== E3 ubiquitin-protein ligase UBR4 (Ubr4), Mus musculus (entries 1 to 224 of 449) ==

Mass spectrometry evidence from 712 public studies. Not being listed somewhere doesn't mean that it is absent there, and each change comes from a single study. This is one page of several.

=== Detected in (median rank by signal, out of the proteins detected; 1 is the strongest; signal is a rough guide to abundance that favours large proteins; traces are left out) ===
- MH22a cells [#31 of 6300 (1 study)]
- B16 cells [#57 of 5600 (1 study)]
- cortical astrocytes [#72 of 6500 (1 study)]
- B16-F10 cells [#89 of 7400 (1 study)]
- N9 microglia [#83 of 6300 (1 study)]
- reticulocytes [#48 of 2000 (1 study)]
- NSC-34 cells [#86 of 6300 (1 study)]
- ML-1 cells [#91 of 7000 (1 study)]
- LLC cells [#110 of 5500 (1 study)]
- embryo head [#130 of 7400 (1 study)]
- lymph node T cells [#160 of 7000 (1 study)]
- activated CD4+ T cells [#160 of 4600 (2 studies, 130 to 190)]
- lung fibroblasts [#200 of 7100 (1 study)]
- spinal cord neural stem cells [#190 of 5400 (1 study)]
- thalamus [#240 of 8800 (1 study)]
- cortical neurons (Mus musculus with West Nile virus) [#180 of 4800 (1 study)]
- diaphragm [#290 of 6100 (1 study)]
- Th2 cells [#320 of 7200 (2 studies, 220 to 430)]
- γδT17 cells [#310 of 6100 (1 study)]
- forebrain [#400 of 7600 (1 study)]
- naive CD4+ T cells [#290 of 3800 (3 studies, 240 to 1400)]
- alveolar type 2 cells [#290 of 3700 (1 study)]
- cortical GFP-negative cells [#340 of 3900 (2 studies, 300 to 380)]
- spermatocytes [#460 of 7000 (1 study)]
- pluripotent stem cells [#470 of 7000 (1 study)]
- colon epithelial cells [#450 of 5800 (4 studies, 190 to 1700)]
- skin fibroblasts [#440 of 5400 (1 study)]
- ileum [#480 of 6100 (1 study)]
- neocortex [#450 of 5100 (1 study)]
- preosteoclasts [#470 of 5600 (1 study)]
- proximal colon [#490 of 5900 (1 study)]
- B cells [#520 of 6800 (2 studies, 66 to 970)]
- glomeruli [#630 of 9700 (1 study)]
- late 2-cell embryo [#470 of 5200 (2 studies, 460 to 480)]
- somites [#570 of 7500 (1 study)]
- distal colon [#520 of 6000 (1 study)]
- calvarial osteoblasts [#480 of 4800 (1 study)]
- anterior presomitic mesoderm [#600 of 7500 (1 study)]
- MII oocytes [#430 of 3800 (4 studies, 300 to 550)]
- late 1-cell embryo [#510 of 5200 (2 studies, 480 to 540)]
- embryo [#520 of 5400 (2 studies, 400 to 630)]
- pericytes [#520 of 5000 (1 study)]
- activated B cells [#640 of 7800 (2 studies, 430 to 860)]
- posterior presomitic mesoderm [#630 of 7400 (1 study)]
- cancer-associated fibroblasts [#560 of 5500 (1 study)]
- prefrontal cortex [#580 of 5600 (4 studies, 120 to 1000)]
- muscle satellite cells [#400 of 2700 (1 study)]
- germinal vesicle oocytes [#480 of 3800 (2 studies, 420 to 540)]
- MutuDC cells [#640 of 6400 (1 study)]
- lung tumor [#570 of 5000 (2 studies, 500 to 640)]
- Pfa1 embryonic fibroblasts [#350 of 1900 (1 study)]
- E0771 cells [#630 of 6000 (1 study)]
- full-grown oocytes [#460 of 3200 (2 studies, 420 to 510)]
- 8-cell embryo [#370 of 1900 (4 studies, 280 to 450)]
- 2-cell embryo [#370 of 1800 (2 studies, 280 to 460)]
- LM3 cells [#660 of 5800 (1 study)]
- CLU177 cells [#560 of 4100 (1 study)]
- liver sinusoidal endothelial cells [#720 of 6500 (1 study)]
- spermatogonia [#690 of 5900 (2 studies, 630 to 750)]
- gastruloids [#650 of 5000 (1 study)]
- 4-cell embryo [#390 of 1700 (4 studies, 330 to 450)]
- mini-oocytes [#730 of 6000 (1 study)]
- activated splenocytes [#670 of 5000 (1 study)]
- spinal cord stem cell cultures [#660 of 4900 (1 study)]
- podocytes [#700 of 5500 (2 studies, 420 to 980)]
- fibroblasts [#790 of 6400 (2 studies, 620 to 960)]
- blood progenitor cells [#900 of 8300 (1 study)]
- cultured hippocampal neurons [#660 of 4400 (1 study)]
- Ba/F3 cells [#700 of 4900 (3 studies, 530 to 750)]
- head [#760 of 5800 (1 study)]
- C2C12 cells [#790 of 6100 (2 studies, 320 to 1300)]
- bone marrow inflammatory monocytes [#830 of 6700 (1 study)]
- testis [#740 of 5200 (9 studies, middle half 400 to 1200)]
- Th17 cells [#720 of 4600 (2 studies, 110 to 1300)]
- iKras PDAC cells [#770 of 5100 (1 study)]
- 1-cell embryo [#480 of 2000 (2 studies, 380 to 580)]
- sperm [#700 of 4200 (3 studies, 400 to 1700)]
- cardiac endothelial cells [#520 of 2100 (1 study)]
- cytotoxic T cells [#920 of 6600 (5 studies, 870 to 1000)]
- gastric epithelial cells [#760 of 4400 (1 study)]
- blood myeloid cells [#890 of 6000 (1 study)]
- morula [#570 of 2400 (4 studies, 440 to 1400)]
- metaphase II oocytes [#470 of 1600 (1 study)]
- AML cells [#860 of 5600 (1 study)]
- alveolar macrophages [#740 of 4000 (1 study)]
- colon (Mus musculus with Citrobacter rodentium) [#810 of 4700 (1 study)]
- lens [#650 of 3100 (2 studies, 540 to 760)]
- subcutaneous adipose tissue [#950 of 6200 (2 studies, 900 to 1000)]
- muscle [#720 of 3500 (2 studies, 570 to 880)]
- pancreatic islets [#940 of 5900 (5 studies, 620 to 2000)]
- immortalized bone marrow-derived macrophages [#880 of 5100 (3 studies, 510 to 1900)]
- embryonic cerebral cortex [#970 of 6200 (2 studies, 560 to 1400)]
- lens fiber cells [#590 of 2300 (1 study)]
- liver endothelial cells [#800 of 4100 (1 study)]
- colon epithelium (Mus musculus with Citrobacter rodentium) [#1000 of 6300 (1 study)]
- cortical neurons [#880 of 4900 (9 studies, middle half 460 to 1600)]
- spleen B cells [#980 of 5900 (2 studies, 940 to 1000)]
- oocytes [#680 of 2800 (6 studies, 430 to 910)]
- embryonic stem cells [#940 of 5000 (24 studies, middle half 650 to 1600)]
- bone marrow-derived macrophages [#990 of 5600 (10 studies, middle half 340 to 2000)]
- medial prefrontal cortex [#660 of 2400 (1 study)]
- immortalized macrophages [#940 of 4900 (1 study)]
- peritoneal mast cells [#920 of 4700 (1 study)]
- mesangial cells [#800 of 3500 (1 study)]
- pancreas [#1100 of 7000 (3 studies, 140 to 2900)]
- MPC3 cells [#690 of 2500 (1 study)]
- visceral adipose tissue [#1100 of 6300 (2 studies, 900 to 1300)]
- astrocytes [#1200 of 6800 (2 studies, 940 to 1400)]
- bone marrow monocytes [#900 of 4100 (1 study)]
- cortico-hippocampal neurons [#880 of 3800 (1 study)]
- cardiac outflow tract [#1100 of 6200 (1 study)]
- MIN6 cells [#1100 of 5600 (2 studies, 460 to 1700)]
- T-cell blasts [#920 of 4100 (1 study)]
- mixed forebrain culture [#830 of 3300 (1 study)]
- RAW264.7 cells [#1000 of 5100 (4 studies, 790 to 1900)]
- NCU10K cells [#900 of 3600 (1 study)]
- primary neurons [#1400 of 9200 (1 study)]
- lung neutrophils [#960 of 4000 (2 studies, 570 to 1300)]
- neural stem cells [#910 of 3600 (4 studies, 470 to 1700)]
- spinal cord macrophages [#1400 of 8400 (1 study)]
- preCFU-E bone marrow progenitors [#1000 of 4400 (1 study)]
- striatum [#1200 of 5700 (7 studies, 160 to 2400)]
- glomerular endothelial cells [#990 of 4000 (1 study)]
- dorsal root ganglion [#1400 of 7900 (3 studies, 220 to 1400)]
- bone marrow pro/pre-B cells [#1000 of 4200 (1 study)]
- CGR8 cells [#1300 of 6000 (1 study)]
- reprogrammed hepatocytes [#1000 of 3800 (1 study)]
- blastocyst [#1100 of 4300 (4 studies, 330 to 2300)]
- tenocytes [#1300 of 6200 (1 study)]
- round spermatids [#1300 of 6100 (2 studies, 540 to 2100)]
- preMegE bone marrow progenitors [#1100 of 4200 (1 study)]
- midbrain [#1200 of 5100 (1 study)]
- glomerulus [#1100 of 4200 (3 studies, 920 to 1600)]
- brain [#1200 of 5200 (40 studies, middle half 480 to 1800)]
- granulosa cells [#960 of 3200 (1 study)]
- T cells [#1300 of 6100 (3 studies, 810 to 2000)]
- hippocampal slice culture [#720 of 1800 (1 study)]
- naive CD8+ T cells [#1200 of 4700 (2 studies, 860 to 1500)]
- macrophages [#1300 of 5500 (2 studies, 990 to 1600)]
- triceps brachii muscle [#770 of 2000 (1 study)]
- hepatocytes [#1400 of 6600 (3 studies, 360 to 2700)]
- peritoneal exudate cells [#1200 of 4700 (1 study)]
- CD4+ T cells [#1500 of 7100 (7 studies, 450 to 3000)]
- Neuro-2a cells [#1500 of 6900 (3 studies, 1300 to 1700)]
- osteoclasts [#1000 of 3400 (1 study)]
- lineage-negative bone marrow cells [#1100 of 4000 (1 study)]
- cardiomyocytes [#1400 of 5800 (2 studies, 730 to 2000)]
- liver [#1300 of 5100 (79 studies, middle half 760 to 2100)]
- NIH-3T3 cells [#1300 of 4900 (7 studies, 540 to 1800)]
- bone marrow neutrophils [#1200 of 4000 (3 studies, 450 to 1300)]
- lacrimal gland [#710 of 1500 (1 study)]
- frontal cortex [#1400 of 5400 (2 studies, 820 to 2000)]
- blood basophils [#1200 of 3700 (1 study)]
- cerebral cortex [#1300 of 4800 (14 studies, middle half 950 to 1900)]
- spleen [#1600 of 6600 (11 studies, middle half 880 to 2300)]
- corpus callosum [#1400 of 5100 (2 studies, 820 to 1900)]
- hippocampus [#1300 of 4400 (37 studies, middle half 780 to 2000)]
- tail tendon [#930 of 2300 (1 study)]
- cortical cultures [#1300 of 4200 (1 study)]
- AML12 cells [#1200 of 4100 (3 studies, 710 to 2000)]
- embryonic fibroblasts [#1400 of 5300 (24 studies, middle half 640 to 1800)]
- retinal progenitor cells [#1300 of 4700 (1 study)]
- brown adipose tissue [#1300 of 4600 (9 studies, middle half 920 to 2200)]
- bEnd.3 cells [#1400 of 5300 (2 studies, 640 to 2200)]
- submandibular gland [#1200 of 3900 (1 study)]
- soleus muscle [#1400 of 4800 (5 studies, 980 to 2200)]
- heart left ventricle [#1300 of 4200 (5 studies, 340 to 1800)]
- Pfa1 cells [#1300 of 4100 (1 study)]
- KPK cells [#1200 of 3700 (1 study)]
- lung adenocarcinoma cells [#1500 of 5500 (1 study)]
- mIMCD-3 cells [#1500 of 5100 (2 studies, 960 to 2000)]
- IMG microglial cells [#1800 of 7700 (2 studies, 1700 to 2000)]
- rectus femoris muscle [#1100 of 2700 (1 study)]
- lung [#1600 of 5700 (17 studies, middle half 660 to 1800)]
- ovary [#1700 of 6900 (2 studies, 480 to 3000)]
- calvaria [#1400 of 4600 (1 study)]
- left atrium [#1500 of 5300 (2 studies, 1100 to 1900)]
- cortical thymic epithelial cells [#1100 of 2900 (1 study)]
- sublingual gland [#1300 of 3900 (1 study)]
- right atrium [#1600 of 5500 (2 studies, 1200 to 2000)]
- lung tumor-derived cells [#910 of 1800 (1 study)]
- small intestine [#1700 of 6000 (2 studies, 810 to 2500)]
- cortical cultures (Mus musculus with Human alphaherpesvirus 1) [#1400 of 4100 (1 study)]
- Hepa 1-6 cells [#1900 of 7800 (1 study)]
- primary myoblasts [#1600 of 5000 (2 studies)]
- pre-B cells [#1200 of 3100 (1 study)]
- neural retina [#1700 of 6200 (2 studies, 1200 to 2300)]
- neural progenitor cells [#1500 of 4600 (2 studies, 1000 to 2000)]
- thoracic aorta [#2000 of 7900 (1 study)]
- kidney glomerulus [#2100 of 8800 (1 study)]
- retina [#1500 of 4500 (9 studies, middle half 910 to 2200)]
- olfactory bulb [#1400 of 3600 (3 studies, 790 to 1600)]
- CD8+ T cells [#1900 of 6600 (13 studies, middle half 1200 to 2300)]
- heart [#1600 of 4300 (22 studies, middle half 810 to 2200)]
- bone marrow [#1600 of 4400 (4 studies, 1200 to 2300)]
- skeletal muscle [#1400 of 3700 (11 studies, middle half 850 to 1700)]
- forearm bone [#1900 of 6400 (1 study)]
- MEF cells [#1700 of 5100 (1 study)]
- adipose tissue [#1900 of 6500 (1 study)]
- intestinal epithelial cells [#2000 of 7300 (1 study)]
- cecal submucosal edema [#1100 of 2100 (1 study)]
- femur [#1900 of 6200 (1 study)]
- lymph node fibroblastic reticular cells [#1300 of 2800 (1 study)]
- cerebellum [#1800 of 5500 (9 studies, middle half 1600 to 2000)]
- quadriceps muscle [#1300 of 3100 (3 studies, 1300 to 2200)]
- EpH4 cells [#1000 of 1800 (1 study)]
- cortex [#1800 of 5400 (2 studies, 1500 to 2100)]
- pelvis [#1900 of 6100 (1 study)]
- natural killer cells [#1700 of 4600 (2 studies, 1000 to 2300)]
- oocytes and preimplantation embryos [#1300 of 2600 (1 study)]
- dentate gyrus [#1500 of 3800 (2 studies, 1100 to 2000)]
- cecum [#1600 of 4200 (1 study)]
- gastrocnemius muscle [#1500 of 3800 (4 studies, 660 to 1700)]
- intestinal organoids [#1700 of 4600 (3 studies, 1200 to 2100)]
- hepatoma cells [#2400 of 8600 (1 study)]
- cerebral microvessels [#1200 of 2300 (1 study)]
- peripheral nerve [#1400 of 2900 (1 study)]
- monocytic MDSCs [#1100 of 1900 (1 study)]
- BMA3.1A7 cells [#1900 of 5500 (1 study)]
- hippocampal neurons [#2200 of 7300 (2 studies, 1200 to 3200)]
- paw skin [#2200 of 6900 (2 studies, 2100 to 2300)]
- C2C12 myotubes [#1600 of 3700 (4 studies, 1000 to 1900)]
- hypothalamus [#2100 of 6200 (6 studies, 890 to 3000)]
- gonadal white adipocytes [#2300 of 7600 (1 study)]